Proteins co-purifying with V5-tagged Unr versus empty-vector control in Drosophila S2 cells

Unr (Upstream of N-Ras) is a Drosophila RNA-binding protein built from multiple cold-shock domains that regulates translation, including repression of msl-2 mRNA together with Sex-lethal. Endogenous Unr was depleted in Schneider S2 cells by RNAi against its 3′ UTR, and the cells were then transfected with V5-tagged wild-type Unr or an empty vector. Cells were UV-crosslinked and lysed, and proteins were immunoprecipitated with an anti-V5 antibody without nuclease treatment, so the empty-vector pull-down shows nonspecific background.

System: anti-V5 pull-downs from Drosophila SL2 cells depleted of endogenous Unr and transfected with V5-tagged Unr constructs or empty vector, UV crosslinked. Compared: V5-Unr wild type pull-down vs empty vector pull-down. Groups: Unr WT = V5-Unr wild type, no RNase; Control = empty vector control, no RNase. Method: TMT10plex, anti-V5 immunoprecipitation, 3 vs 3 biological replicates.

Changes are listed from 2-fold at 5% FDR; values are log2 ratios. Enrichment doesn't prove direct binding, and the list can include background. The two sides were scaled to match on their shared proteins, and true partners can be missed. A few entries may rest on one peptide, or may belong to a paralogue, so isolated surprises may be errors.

Of 1744 proteins tested, 8 were enriched.

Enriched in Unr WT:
Gene name	Protein id	Description	Log2 ratio	Replicates agreeing
Unr	B7Z0E2	RNA-binding protein Unr	+3.1	3/3
4E-T	Q8IH18	Eukaryotic translation initiation factor 4E transporter	+1.9	3/3
wmd	Q9W1N4	Serine-threonine kinase receptor-associated protein	+1.7	3/3
pAbp	P21187	Polyadenylate-binding protein	+1.7	3/3
mahe	Q9W3M7	RNA helicase	+1.5	3/3
cg1316	Q9VZE4	RE70333p	+1.5	3/3
HRB27C	E1JHA4	Heterogeneous nuclear ribonucleoprotein at 27C, isoform D	+1.5	3/3
nonA	Q04047	Protein no-on-transient A	+1.3	3/3

Apart from the bait, most of the enriched proteins are RNA-binding regulators of translation and mRNA fate, among them poly(A)-binding protein, the eIF4E-binding protein 4E-T, the RNA helicase mahe and Hrb27C (Hrp48), a known partner of Unr in the msl-2 repression complex. wmd is the fly counterpart of STRAP (unrip), a protein known to bind Unr in mammals. Without nuclease treatment, some of these partners may be linked to Unr through shared RNA rather than through direct contact.